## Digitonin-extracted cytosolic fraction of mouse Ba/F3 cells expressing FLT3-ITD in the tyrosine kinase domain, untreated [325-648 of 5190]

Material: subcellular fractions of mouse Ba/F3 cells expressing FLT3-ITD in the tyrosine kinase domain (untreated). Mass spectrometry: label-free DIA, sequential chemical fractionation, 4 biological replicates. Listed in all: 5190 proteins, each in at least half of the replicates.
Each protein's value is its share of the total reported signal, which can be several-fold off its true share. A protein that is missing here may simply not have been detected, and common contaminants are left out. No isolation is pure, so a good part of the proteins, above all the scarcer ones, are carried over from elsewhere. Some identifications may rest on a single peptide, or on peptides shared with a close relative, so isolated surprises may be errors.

gene,accession,protein,share (%),seen_in,known_location
G6pdx,Q00612,Glucose-6-phosphate 1-dehydrogenase X,0.052,4/4,cytoplasm and cytosol
Psma6,Q9QUM9,Proteasome subunit alpha type-6,0.052,4/4,cytoplasm and nucleus
Nsfl1c,Q9CZ44,NSFL1 cofactor p47,0.052,4/4,nucleus and Golgi
Fth1,P09528,Ferritin heavy chain,0.052,4/4,cytoplasm and cytoplasmic vesicle
Rpl34,Q9D1R9,Large ribosomal subunit protein eL34,0.052,4/4,cytoplasm and cytosol
Ube2k,P61087,Ubiquitin-conjugating enzyme E2 K,0.052,4/4,cytoplasm
Srsf7,Q8BL97,Serine/arginine-rich splicing factor 7,0.052,4/4,nucleus and cytoplasm
Diaph1,O08808,Protein diaphanous homolog 1,0.052,4/4,cell membrane and cell projection
Ssb,P32067,Lupus La protein homolog,0.052,4/4,nucleus
Adh5,P28474,Alcohol dehydrogenase class-3,0.051,4/4,cytoplasm
Psmb2,Q9R1P3,Proteasome subunit beta type-2,0.051,4/4,cytoplasm and nucleus
Grhpr,Q91Z53,Glyoxylate reductase/hydroxypyruvate reductase,0.051,4/4,
Aars,Aars,,0.051,4/4,
Gmps,Q3THK7,GMP synthase [glutamine-hydrolyzing],0.051,4/4,cytoplasm and cytosol
Kars,Kars,,0.051,4/4,
Mcm3,P25206,DNA replication licensing factor MCM3,0.05,4/4,nucleus and chromosome
Cad,B2RQC6,Multifunctional protein CAD,0.05,4/4,cytoplasm and nucleus
Psmc4,P54775,26S proteasome regulatory subunit 6B,0.05,4/4,cytoplasm and nucleus
Prep,Q9QUR6,Prolyl endopeptidase,0.05,4/4,cytoplasm
Eif2s1,Q6ZWX6,Eukaryotic translation initiation factor 2 subunit 1,0.05,4/4,cytoplasm and stress granule
Psmb4,P99026,Proteasome subunit beta type-4,0.049,4/4,cytoplasm and nucleus
Mcm7,Q61881,DNA replication licensing factor MCM7,0.049,4/4,nucleus and chromosome
Eif6,O55135,Eukaryotic translation initiation factor 6,0.049,4/4,cytoplasm and nucleus
Psmc2,P46471,26S proteasome regulatory subunit 7,0.049,4/4,cytoplasm
Tuba8,Q9JJZ2,Tubulin alpha-8 chain,0.049,4/4,cytoplasm and cytoskeleton
Rars,Rars,,0.049,4/4,
Pdcd5,P56812,Programmed cell death protein 5,0.049,4/4,
Esd,Q9R0P3,S-formylglutathione hydrolase,0.048,4/4,cytoplasm and cytoplasmic vesicle
Eif3d,O70194,Eukaryotic translation initiation factor 3 subunit D,0.048,4/4,cytoplasm
Adss,Adss,,0.048,4/4,
Rpl38,Q9JJI8,Large ribosomal subunit protein eL38,0.048,4/4,cytoplasm
Iars,Iars,,0.048,4/4,
Eif4e,P63073,Eukaryotic translation initiation factor 4E,0.047,4/4,cytoplasm and p-body
Eif4b,Q8BGD9,Eukaryotic translation initiation factor 4B,0.047,4/4,
Otub1,Q7TQI3,Ubiquitin thioesterase OTUB1,0.047,4/4,cytoplasm
Mcm4,P49717,DNA replication licensing factor MCM4,0.047,4/4,nucleus and chromosome
Itfg2,Q91WI7,KICSTOR complex protein ITFG2,0.047,4/4,lysosome
Psmc5,P62196,26S proteasome regulatory subunit 8,0.047,4/4,cytoplasm and nucleus
Tsn,Q62348,Translin,0.047,4/4,cytoplasm and nucleus
Rbm39,Q8VH51,RNA-binding protein 39,0.046,4/4,nucleus
Actn1,Q7TPR4,Alpha-actinin-1,0.046,4/4,cytoplasm and cytoskeleton
Mars,Mars,,0.046,4/4,
Snrpg,P62309,Small nuclear ribonucleoprotein G,0.046,4/4,cytoplasm and cytosol
Ywhag,P61982,14-3-3 protein gamma,0.046,4/4,cytoplasm and cytosol
Glod4,Q9CPV4,Glyoxalase domain-containing protein 4,0.046,4/4,mitochondrion
Grb2,Q60631,Growth factor receptor-bound protein 2,0.046,4/4,nucleus and cytoplasm
Blmh,Q8R016,Bleomycin hydrolase,0.045,4/4,cytoplasm and cytoplasmic granule
Strap,Q9Z1Z2,Serine-threonine kinase receptor-associated protein,0.045,4/4,cytoplasm and nucleus
Dhx15,O35286,ATP-dependent RNA helicase DHX15,0.044,4/4,nucleus and nucleolus
Umps,P13439,Uridine 5'-monophosphate synthase,0.044,4/4,
Got1,P05201,"Aspartate aminotransferase, cytoplasmic",0.044,4/4,cytoplasm
Gspt1,Q8R050,Eukaryotic peptide chain release factor GTP-binding subunit ERF3A,0.044,4/4,
Eif2s3x,Q9Z0N1,"Eukaryotic translation initiation factor 2 subunit 3, X-linked",0.044,4/4,cytoplasm and cytosol
Gusb,P12265,Beta-glucuronidase,0.044,4/4,lysosome and endoplasmic reticulum
Ctsa,P16675,Lysosomal protective protein,0.044,4/4,lysosome
Ahsa1,Q8BK64,Activator of 90 kDa heat shock protein ATPase homolog 1,0.043,4/4,cytoplasm and cytosol
Pdcd6ip,Q9WU78,Programmed cell death 6-interacting protein,0.043,4/4,cytoplasm and cytosol
Pafah1b1,P63005,Platelet-activating factor acetylhydrolase IB subunit beta,0.043,4/4,cytoplasm and cytoskeleton
Glrx3,Q9CQM9,Glutaredoxin-3,0.043,4/4,cytoplasm and cytosol
Hk2,O08528,Hexokinase-2,0.043,4/4,mitochondrion and cytoplasm
Sars,Sars,,0.042,4/4,
Tuba1c,P68373,Tubulin alpha-1C chain,0.042,4/4,cytoplasm and cytoskeleton
Prdx2,Q61171,Peroxiredoxin-2,0.042,4/4,cytoplasm
S100a4,P07091,Protein S100-A4,0.042,4/4,secreted and nucleus
Fam49b,Fam49b,,0.042,4/4,
Casp6,O08738,Caspase-6,0.042,4/4,cytoplasm and nucleus
Cdc37,Q61081,Hsp90 co-chaperone Cdc37,0.042,4/4,cytoplasm
Anxa6,P14824,Annexin A6,0.042,4/4,cytoplasm and melanosome
Rad23b,P54728,UV excision repair protein RAD23 homolog B,0.042,4/4,nucleus and cytoplasm
Psmd1,Q3TXS7,26S proteasome non-ATPase regulatory subunit 1,0.041,4/4,
Csnk2b,P67871,Casein kinase II subunit beta,0.041,4/4,nucleus
Mcm6,P97311,DNA replication licensing factor MCM6,0.041,4/4,nucleus and chromosome
Fkbp2,P45878,Peptidyl-prolyl cis-trans isomerase FKBP2,0.041,4/4,endoplasmic reticulum
Atp6v1e1,P50518,V-type proton ATPase subunit E 1,0.041,4/4,apical cell membrane and cytoplasmic vesicle
Cse1l,Q9ERK4,Exportin-2,0.041,4/4,cytoplasm and nucleus
Prmt1,Q9JIF0,Protein arginine N-methyltransferase 1,0.041,4/4,nucleus and nucleoplasm
Arhgef1,Q61210,Rho guanine nucleotide exchange factor 1,0.04,4/4,cytoplasm and membrane
Lars,Lars,,0.04,4/4,
Rab29,Q91YQ1,Ras-related protein Rab-7L1,0.04,2/4,cell membrane and cytoplasm
Fubp1,Q91WJ8,Far upstream element-binding protein 1,0.04,4/4,nucleus
Hnrnpa0,Q9CX86,Heterogeneous nuclear ribonucleoprotein A0,0.04,4/4,nucleus
Snrpd3,P62320,Small nuclear ribonucleoprotein Sm D3,0.04,4/4,cytoplasm and cytosol
Hdgf,P51859,Hepatoma-derived growth factor,0.04,4/4,nucleus and cytoplasm
Map2k1,P31938,Dual specificity mitogen-activated protein kinase kinase 1,0.04,4/4,cytoplasm and cytoskeleton
Dync1h1,Q9JHU4,Cytoplasmic dynein 1 heavy chain 1,0.039,4/4,cytoplasm and cytoskeleton
Abce1,P61222,ATP-binding cassette sub-family E member 1,0.039,4/4,cytoplasm and mitochondrion
Anxa7,Q07076,Annexin A7,0.039,4/4,
Ola1,Q9CZ30,Obg-like ATPase 1,0.039,4/4,cytoplasm and nucleus
Cotl1,Q9CQI6,Coactosin-like protein,0.039,4/4,cytoplasm and cytoskeleton
Srsf2,Q62093,Serine/arginine-rich splicing factor 2,0.039,4/4,nucleus and nucleoplasm
Eif3e,P60229,Eukaryotic translation initiation factor 3 subunit E,0.039,4/4,cytoplasm and nucleus
Ipo7,Q9EPL8,Importin-7,0.039,4/4,cytoplasm and nucleus
Pafah1b2,Q61206,Platelet-activating factor acetylhydrolase IB subunit alpha2,0.039,4/4,cytoplasm
Gsr,P47791,"Glutathione reductase, mitochondrial",0.039,4/4,mitochondrion and cytoplasm
Clta,O08585,Clathrin light chain A,0.038,4/4,cytoplasmic vesicle membrane and membrane
Tbca,P48428,Tubulin-specific chaperone A,0.038,4/4,cytoplasm and cytoskeleton
Psmd4,O35226,26S proteasome non-ATPase regulatory subunit 4,0.038,4/4,
Ubqln1,Q8R317,Ubiquilin-1,0.038,4/4,nucleus and cytoplasm
Psmb6,Q60692,Proteasome subunit beta type-6,0.038,4/4,cytoplasm and nucleus
Hsph1,Q61699,Heat shock protein 105 kDa,0.038,4/4,cytoplasm and nucleus
Rpl37a,P61514,Large ribosomal subunit protein eL43,0.038,4/4,cytoplasm
Acy1,Q99JW2,Aminoacylase-1,0.038,4/4,cytoplasm
Samsn1,P57725,SAM domain-containing protein SAMSN-1,0.037,4/4,nucleus and cytoplasm
Rttn,Q8R4Y8,Rotatin,0.037,4/4,cytoplasm and cytoskeleton
Myg1,Q9JK81,MYG1 exonuclease,0.037,4/4,nucleus and nucleoplasm
Nudc,O35685,Nuclear migration protein nudC,0.037,4/4,cytoplasm and cytoskeleton
Emc2,Q9CRD2,ER membrane protein complex subunit 2,0.037,3/4,endoplasmic reticulum
Qars,Qars,,0.037,4/4,
Pgp,Q8CHP8,Glycerol-3-phosphate phosphatase,0.037,4/4,
Psmd6,Q99JI4,26S proteasome non-ATPase regulatory subunit 6,0.037,4/4,
Fen1,P39749,Flap endonuclease 1,0.036,4/4,nucleus and nucleolus
Uchl3,Q9JKB1,Ubiquitin carboxyl-terminal hydrolase isozyme L3,0.036,4/4,cytoplasm
Psmd5,Q8BJY1,26S proteasome non-ATPase regulatory subunit 5,0.036,4/4,
Psmd11,Q8BG32,26S proteasome non-ATPase regulatory subunit 11,0.036,4/4,
Dnaja1,P63037,DnaJ homolog subfamily A member 1,0.036,4/4,membrane and cytoplasm
Psmd2,Q8VDM4,26S proteasome non-ATPase regulatory subunit 2,0.035,4/4,
Gtpbp1,O08582,GTP-binding protein 1,0.035,4/4,cytoplasm
S100a6,P14069,Protein S100-A6,0.035,4/4,nucleus and cytoplasm
Urod,P70697,Uroporphyrinogen decarboxylase,0.035,4/4,cytoplasm and cytosol
Ddx1,Q91VR5,ATP-dependent RNA helicase DDX1,0.035,4/4,nucleus and cytoplasm
Cdk1,P11440,Cyclin-dependent kinase 1,0.035,4/4,nucleus and cytoplasm
Mroh6,Mroh6,,0.035,4/4,
Ruvbl2,Q9WTM5,RuvB-like 2,0.035,4/4,nucleus and nucleoplasm
Tars,Tars,,0.035,4/4,
Nampt,Q99KQ4,Nicotinamide phosphoribosyltransferase,0.035,4/4,nucleus and cytoplasm
4931406P16Rik,4931406P16Rik,,0.035,3/4,
Man2b1,O09159,Lysosomal alpha-mannosidase,0.034,4/4,lysosome
Ddx39a,Q8VDW0,ATP-dependent RNA helicase DDX39A,0.034,4/4,nucleus and cytoplasm
Trmt112,Q9DCG9,Multifunctional methyltransferase subunit TRM112-like protein,0.034,4/4,nucleus and nucleoplasm
Ubxn1,Q922Y1,UBX domain-containing protein 1,0.034,4/4,cytoplasm
Psmb7,P70195,Proteasome subunit beta type-7,0.034,4/4,cytoplasm and nucleus
Pdia4,P08003,Protein disulfide-isomerase A4,0.034,4/4,endoplasmic reticulum and melanosome
Hnrnph1,O35737,Heterogeneous nuclear ribonucleoprotein H,0.034,4/4,nucleus and nucleoplasm
Aip,O08915,AH receptor-interacting protein,0.034,4/4,cytoplasm
Psme3,P61290,Proteasome activator complex subunit 3,0.034,4/4,nucleus and cytoplasm
Cks2,P56390,Cyclin-dependent kinases regulatory subunit 2,0.033,4/4,
Rtcb,Q99LF4,RNA-splicing ligase RtcB homolog,0.033,4/4,nucleus and cytoplasm
Khsrp,Q3U0V1,Far upstream element-binding protein 2,0.033,4/4,nucleus and cytoplasm
Lsm4,Q9QXA5,U6 snRNA-associated Sm-like protein LSm4,0.033,4/4,nucleus
Prcd,Q00LT2,Photoreceptor disk component PRCD,0.033,4/4,cell projection and cilium
Spr,Q64105,Sepiapterin reductase,0.033,4/4,cytoplasm
Ppat,Q8CIH9,Amidophosphoribosyltransferase,0.033,4/4,
Snrpd2,P62317,Small nuclear ribonucleoprotein Sm D2,0.033,4/4,cytoplasm and cytosol
Ybx1,P62960,Y-box-binding protein 1,0.033,4/4,cytoplasm and nucleus
Sash3,Q8K352,SAM and SH3 domain-containing protein 3,0.033,4/4,
Clint1,Q99KN9,Clathrin interactor 1,0.032,4/4,cytoplasm and perinuclear region
Mtap,Q9CQ65,S-methyl-5'-thioadenosine phosphorylase,0.032,4/4,cytoplasm and nucleus
Chordc1,Q9D1P4,Cysteine and histidine-rich domain-containing protein 1,0.032,4/4,
Rprd1b,Q9CSU0,Regulation of nuclear pre-mRNA domain-containing protein 1B,0.032,4/4,nucleus
Atp6v1a,P50516,V-type proton ATPase catalytic subunit A,0.032,4/4,cytoplasm and cytosol
Prkcsh,O08795,Glucosidase 2 subunit beta,0.032,4/4,endoplasmic reticulum
Eif4g1,Q6NZJ6,Eukaryotic translation initiation factor 4 gamma 1,0.032,4/4,cytoplasm and nucleus
Ezr,P26040,Ezrin,0.032,4/4,apical cell membrane and cell projection
Selenbp1,P17563,Methanethiol oxidase,0.032,4/4,nucleus and cytoplasm
Rdx,P26043,Radixin,0.032,4/4,cell membrane and cytoplasm
Akr1a1,Q9JII6,Aldo-keto reductase family 1 member A1,0.032,4/4,cytoplasm and cytosol
Myo1b,P46735,Unconventional myosin-Ib,0.032,4/4,
Prpf19,Q99KP6,Pre-mRNA-processing factor 19,0.032,4/4,nucleus and nucleoplasm
Pdlim1,O70400,PDZ and LIM domain protein 1,0.032,4/4,cytoplasm and cytoskeleton
Psmd9,Q9CR00,26S proteasome non-ATPase regulatory subunit 9,0.032,4/4,
Ywhaq,P68254,14-3-3 protein theta,0.032,4/4,cytoplasm
Cmpk1,Q9DBP5,UMP-CMP kinase,0.032,4/4,nucleus and cytoplasm
Recql5,Q8VID5,ATP-dependent DNA helicase Q5,0.032,4/4,nucleus and nucleoplasm
Rangap1,P46061,Ran GTPase-activating protein 1,0.032,4/4,cytoplasm and nucleus
Pin1,Q9QUR7,Peptidyl-prolyl cis-trans isomerase NIMA-interacting 1,0.031,4/4,nucleus and cytoplasm
Uba2,Q9Z1F9,SUMO-activating enzyme subunit 2,0.031,4/4,cytoplasm and nucleus
Ddx6,P54823,Probable ATP-dependent RNA helicase DDX6,0.031,4/4,cytoplasm and p-body
Tpm1,P58771,Tropomyosin alpha-1 chain,0.031,4/4,cytoplasm and cytoskeleton
Sf1,Q64213,Splicing factor 1,0.031,4/4,nucleus
Rsu1,Q01730,Ras suppressor protein 1,0.03,4/4,
Padi4,Q9Z183,Protein-arginine deiminase type-4,0.03,4/4,cytoplasm and nucleus
Eif3g,Q9Z1D1,Eukaryotic translation initiation factor 3 subunit G,0.03,4/4,cytoplasm and nucleus
U2af1,Q9D883,Splicing factor U2AF 35 kDa subunit,0.03,4/4,nucleus
Impa1,O55023,Inositol monophosphatase 1,0.03,4/4,cytoplasm
Tpd52l2,Q9CYZ2,Tumor protein D54,0.03,4/4,
Ddt,O35215,D-dopachrome decarboxylase,0.03,4/4,cytoplasm
Crkl,P47941,Crk-like protein,0.03,4/4,
Asns,Q61024,Asparagine synthetase [glutamine-hydrolyzing],0.03,4/4,
Psma4,Q9R1P0,Proteasome subunit alpha type-4,0.03,4/4,cytoplasm and nucleus
Creg1,O88668,Protein CREG1,0.03,4/4,secreted
Tyms,P07607,Thymidylate synthase,0.03,4/4,nucleus and cytoplasm
Huwe1,Q7TMY8,E3 ubiquitin-protein ligase HUWE1,0.03,4/4,cytoplasm and nucleus
Ywhah,P68510,14-3-3 protein eta,0.03,4/4,cytoplasm
Snx3,O70492,Sorting nexin-3,0.03,4/4,early endosome and cytoplasmic vesicle
Arl3,Q9WUL7,ADP-ribosylation factor-like protein 3,0.029,4/4,Golgi and cytoplasm
Rpa3,Q9CQ71,Replication protein A 14 kDa subunit,0.029,4/4,nucleus
Nup62,Q63850,Nuclear pore glycoprotein p62,0.029,4/4,nucleus and nuclear pore complex
Eif3l,Q8QZY1,Eukaryotic translation initiation factor 3 subunit L,0.029,4/4,cytoplasm
Asna1,Asna1,,0.029,4/4,
Xpo1,Q6P5F9,Exportin-1,0.029,4/4,cytoplasm and nucleus
Cbfb,Q08024,Core-binding factor subunit beta,0.029,4/4,nucleus
RTRAF,Q9CQE8,"RNA transcription, translation and transport factor protein",0.029,4/4,nucleus and cytoplasm
Iqgap1,Q9JKF1,Ras GTPase-activating-like protein IQGAP1,0.029,4/4,cell membrane and nucleus
Psmd12,Q9D8W5,26S proteasome non-ATPase regulatory subunit 12,0.029,4/4,
Xxylt1,Q3U4G3,Xyloside xylosyltransferase 1,0.029,2/4,endoplasmic reticulum
Ptpn6,P29351,Tyrosine-protein phosphatase non-receptor type 6,0.028,4/4,cytoplasm and nucleus
Ube2m,P61082,NEDD8-conjugating enzyme Ubc12,0.028,4/4,
Sae1,Q9R1T2,SUMO-activating enzyme subunit 1,0.028,4/4,nucleus
Luc7l,Q9CYI4,Putative RNA-binding protein Luc7-like 1,0.028,4/4,
Ddx5,Q61656,Probable ATP-dependent RNA helicase DDX5,0.028,4/4,nucleus and nucleolus
Ppp1r7,Q3UM45,Protein phosphatase 1 regulatory subunit 7,0.028,4/4,nucleus
Ptpa,P58389,Serine/threonine-protein phosphatase 2A activator,0.028,4/4,cytoplasm and nucleus
Flnb,Q80X90,Filamin-B,0.028,4/4,cytoplasm and cell cortex
Isyna1,Q9JHU9,Inositol-3-phosphate synthase 1,0.028,4/4,cytoplasm
Adsl,P54822,Adenylosuccinate lyase,0.028,4/4,
Uchl5,Q9WUP7,Ubiquitin carboxyl-terminal hydrolase isozyme L5,0.028,4/4,cytoplasm and nucleus
Vps25,Q9CQ80,Vacuolar protein-sorting-associated protein 25,0.028,4/4,cytoplasm and endosome membrane
Rnh1,Q91VI7,Ribonuclease inhibitor,0.028,4/4,cytoplasm and nucleus
Ddb1,Q3U1J4,DNA damage-binding protein 1,0.028,4/4,cytoplasm and nucleus
Sf3b3,Q921M3,Splicing factor 3B subunit 3,0.028,4/4,nucleus
Myl12a,Myl12a,,0.028,4/4,
Casp3,P70677,Caspase-3,0.028,4/4,cytoplasm
Znf706,Q9D115,Zinc finger protein 706,0.028,4/4,cytoplasm and nucleus
Itpa,Q9D892,Inosine triphosphate pyrophosphatase,0.028,4/4,cytoplasm
Snd1,Q78PY7,Staphylococcal nuclease domain-containing protein 1,0.028,4/4,cytoplasm and nucleus
Psmb8,P28063,Proteasome subunit beta type-8,0.028,4/4,cytoplasm and nucleus
Pgm2,Q7TSV4,Phosphopentomutase,0.027,4/4,cytoplasm and cytosol
Metap2,O08663,Methionine aminopeptidase 2,0.027,4/4,cytoplasm
Tpp2,Q64514,Tripeptidyl-peptidase 2,0.027,4/4,cytoplasm and nucleus
Copz1,P61924,Coatomer subunit zeta-1,0.027,4/4,cytoplasm and Golgi
Yars,Yars,,0.027,4/4,
Ubap2l,Q80X50,Ubiquitin-associated protein 2-like,0.027,4/4,nucleus and chromosome
Nap1l4,Q78ZA7,Nucleosome assembly protein 1-like 4,0.027,4/4,nucleus and cytoplasm
Fus,P56959,RNA-binding protein FUS,0.027,4/4,nucleus
Ssrp1,Q08943,FACT complex subunit SSRP1,0.027,4/4,nucleus and chromosome
Kctd9,Q80UN1,BTB/POZ domain-containing protein KCTD9,0.027,4/4,
Hyou1,Q9JKR6,Hypoxia up-regulated protein 1,0.027,4/4,endoplasmic reticulum
Tnfaip8,Q921Z5,Tumor necrosis factor alpha-induced protein 8,0.027,4/4,cytoplasm
Aprt,P08030,Adenine phosphoribosyltransferase,0.027,4/4,cytoplasm
Gmfb,Q9CQI3,Glia maturation factor beta,0.027,4/4,
Lsm3,P62311,U6 snRNA-associated Sm-like protein LSm3,0.027,4/4,nucleus
Rpl35,Q6ZWV7,Large ribosomal subunit protein uL29,0.027,4/4,cytoplasm
Ppib,P24369,Peptidyl-prolyl cis-trans isomerase B,0.027,4/4,endoplasmic reticulum and melanosome
Cndp2,Q9D1A2,Cytosolic non-specific dipeptidase,0.027,4/4,cytoplasm
Ppp1r14b,Q62084,Protein phosphatase 1 regulatory subunit 14B,0.027,4/4,cytoplasm
Hcls1,P49710,Hematopoietic lineage cell-specific protein,0.027,4/4,mitochondrion
Lsm8,Q6ZWM4,U6 snRNA-associated Sm-like protein LSm8,0.026,4/4,nucleus
Clns1a,Q61189,Methylosome subunit pICln,0.026,4/4,cytoplasm and cytosol
Qdpr,Q8BVI4,Dihydropteridine reductase,0.026,4/4,
Atp6v1f,Q9D1K2,V-type proton ATPase subunit F,0.026,4/4,cytoplasmic vesicle and secretory vesicle
Snrnp70,Q62376,U1 small nuclear ribonucleoprotein 70 kDa,0.026,4/4,nucleus and nucleoplasm
Ly6e,Q64253,Lymphocyte antigen 6E,0.026,4/4,cell membrane
Cops4,O88544,COP9 signalosome complex subunit 4,0.026,4/4,cytoplasm and nucleus
Ufm1,P61961,Ubiquitin-fold modifier 1,0.026,4/4,nucleus and cytoplasm
Psmd13,Q9WVJ2,26S proteasome non-ATPase regulatory subunit 13,0.026,4/4,
Ppp1ca,P62137,Serine/threonine-protein phosphatase PP1-alpha catalytic subunit,0.026,4/4,cytoplasm and nucleus
Impdh1,P50096,Inosine-5'-monophosphate dehydrogenase 1,0.026,4/4,cytoplasm and nucleus
Vps29,Q9QZ88,Vacuolar protein sorting-associated protein 29,0.026,4/4,cytoplasm and membrane
Vps4b,P46467,Vacuolar protein sorting-associated protein 4B,0.026,4/4,late endosome membrane
Bola1,Q9D8S9,BolA-like protein 1,0.026,4/4,mitochondrion
Aimp2,Q8R010,Aminoacyl tRNA synthase complex-interacting multifunctional protein 2,0.026,4/4,cytoplasm and cytosol
Mri1,Q9CQT1,Methylthioribose-1-phosphate isomerase,0.026,4/4,cytoplasm and nucleus
Hikeshi,Q9DD02,Protein Hikeshi,0.026,4/4,cytoplasm and cytosol
Psmd3,P14685,26S proteasome non-ATPase regulatory subunit 3,0.025,4/4,
Srsf3,P84104,Serine/arginine-rich splicing factor 3,0.025,4/4,nucleus and cytoplasm
Rpa2,Q62193,Replication protein A 32 kDa subunit,0.025,4/4,nucleus and pml body
Vasp,P70460,Vasodilator-stimulated phosphoprotein,0.025,4/4,cytoplasm and cytoskeleton
Nsf,P46460,Vesicle-fusing ATPase,0.025,4/4,cytoplasm
Pabpc4,Pabpc4,,0.025,4/4,
Nt5c2,Q3V1L4,Cytosolic purine 5'-nucleotidase,0.025,4/4,cytoplasm and cytosol
Ak2,Q9WTP6,"Adenylate kinase 2, mitochondrial",0.025,4/4,mitochondrion
Rhox5,P52651,Homeobox protein Rhox5,0.025,4/4,nucleus
Pold1,P52431,DNA polymerase delta catalytic subunit,0.025,4/4,nucleus
Larp1,Q6ZQ58,La-related protein 1,0.025,4/4,cytoplasm and cytoplasmic granule
Ttll12,Q3UDE2,Tubulin--tyrosine ligase-like protein 12,0.025,4/4,cytoplasm and midbody
Cope,O89079,Coatomer subunit epsilon,0.025,4/4,cytoplasm and Golgi
Psap,Q61207,Prosaposin,0.025,4/4,secreted and lysosome
Copa,Q8CIE6,Coatomer subunit alpha,0.025,4/4,cytoplasm and Golgi
Calu,O35887,Calumenin,0.025,4/4,endoplasmic reticulum and Golgi
Eml2,Q7TNG5,Echinoderm microtubule-associated protein-like 2,0.025,4/4,cytoplasm and cytoskeleton
Sep-02,Sep-02,,0.024,4/4,
Nans,Q99J77,N-acetylneuraminate-9-phosphate synthase,0.024,4/4,cytoplasm
Pfdn6,Q03958,Prefoldin subunit 6,0.024,4/4,
Scly,Q9JLI6,Selenocysteine lyase,0.024,4/4,cytoplasm and cytosol
Ciapin1,Q8WTY4,Anamorsin,0.024,4/4,cytoplasm and nucleus
Adi1,Q99JT9,Acireductone dioxygenase,0.024,4/4,cytoplasm and nucleus
Dcps,Q9DAR7,m7GpppX diphosphatase,0.024,4/4,cytoplasm and nucleus
Sqle,P52019,Squalene monooxygenase,0.024,3/4,microsome membrane and endoplasmic reticulum
Blvrb,Q923D2,Flavin reductase (NADPH),0.024,4/4,cytoplasm
Txndc12,Q9CQU0,Thioredoxin domain-containing protein 12,0.024,4/4,endoplasmic reticulum
Dhfr,P00375,Dihydrofolate reductase,0.024,4/4,mitochondrion and cytoplasm
Rhog,P84096,Rho-related GTP-binding protein RhoG,0.024,4/4,cell membrane
Gaa,P70699,Lysosomal alpha-glucosidase,0.024,4/4,lysosome
Hmgb3,O54879,High mobility group protein B3,0.024,4/4,nucleus and chromosome
Eno3,P21550,Beta-enolase,0.024,4/4,cytoplasm
Gm5483,Gm5483,,0.024,4/4,
Lasp1,Q61792,LIM and SH3 domain protein 1,0.024,4/4,cytoplasm and cell cortex
Eif1ad,Q3THJ3,Probable RNA-binding protein EIF1AD,0.024,4/4,nucleus
Msh6,P54276,DNA mismatch repair protein Msh6,0.024,4/4,nucleus and chromosome
Ddx39b,Q9Z1N5,Spliceosome RNA helicase Ddx39b,0.024,4/4,nucleus and cytoplasm
Ero1a,Q8R180,ERO1-like protein alpha,0.024,4/4,endoplasmic reticulum and Golgi
Glrx,Q9QUH0,Glutaredoxin-1,0.024,4/4,cytoplasm
Sod1,P08228,Superoxide dismutase [Cu-Zn],0.024,4/4,cytoplasm and nucleus
Nt5c3a,Q9D020,Cytosolic 5'-nucleotidase 3A,0.024,4/4,cytoplasm
Fat1,Fat1,,0.023,3/4,
Adprh,P54923,ADP-ribosylhydrolase ARH1,0.023,4/4,
Mapk15,Q80Y86,Mitogen-activated protein kinase 15,0.023,4/4,cytoplasm and cytoskeleton
Nt5c3b,Q3UFY7,7-methylguanosine phosphate-specific 5'-nucleotidase,0.023,4/4,cytoplasm
Hnrnpul1,Q8VDM6,Heterogeneous nuclear ribonucleoprotein U-like protein 1,0.023,4/4,nucleus
Slc2a3,P32037,"Solute carrier family 2, facilitated glucose transporter member 3",0.023,4/4,cell membrane and perikaryon
Ddi1,Q9DAF3,Protein DDI1 homolog 1,0.023,3/4,
Plpbp,Q9Z2Y8,Pyridoxal phosphate homeostasis protein,0.023,4/4,
Slk,O54988,STE20-like serine/threonine-protein kinase,0.023,4/4,cytoplasm
Rpia,P47968,Ribose-5-phosphate isomerase,0.023,4/4,
Ddx3x,Q62167,ATP-dependent RNA helicase DDX3X,0.023,4/4,cell membrane and nucleus
Cops8,Q8VBV7,COP9 signalosome complex subunit 8,0.023,4/4,cytoplasm and nucleus
Prmt5,Q8CIG8,Protein arginine N-methyltransferase 5,0.023,4/4,cytoplasm and nucleus
Anxa11,P97384,Annexin A11,0.023,4/4,cytoplasm and melanosome
Caprin1,Q60865,Caprin-1,0.023,4/4,cytoplasm and cytoplasmic ribonucleoprotein granule
Cstb,Q62426,Cystatin-B,0.023,4/4,cytoplasm
Idi1,P58044,Isopentenyl-diphosphate Delta-isomerase 1,0.023,4/4,peroxisome
Twf2,Q9Z0P5,Twinfilin-2,0.023,4/4,cytoplasm and cytoskeleton
Dnpep,Q9Z2W0,Aspartyl aminopeptidase,0.023,4/4,cytoplasm
Ywhab,Q9CQV8,14-3-3 protein beta/alpha,0.023,4/4,cytoplasm and melanosome
Lap3,Q9CPY7,Cytosol aminopeptidase,0.023,4/4,cytoplasm
Dazap1,Q9JII5,DAZ-associated protein 1,0.023,4/4,cytoplasm and nucleus
Anxa3,O35639,Annexin A3,0.022,4/4,
Cd44,P15379,CD44 antigen,0.022,4/4,cell membrane and cell projection
Msh2,P43247,DNA mismatch repair protein Msh2,0.022,4/4,nucleus and chromosome
Sfpq,Q8VIJ6,"Splicing factor, proline- and glutamine-rich",0.022,4/4,nucleus and cytoplasm
Cops2,P61202,COP9 signalosome complex subunit 2,0.022,4/4,cytoplasm and nucleus
Adck2,Q6NSR3,Uncharacterized aarF domain-containing protein kinase 2,0.022,4/4,mitochondrion and membrane
Psmg3,Q9CZH3,Proteasome assembly chaperone 3,0.022,4/4,
Ube2b,P63147,Ubiquitin-conjugating enzyme E2 B,0.022,4/4,cell membrane and nucleus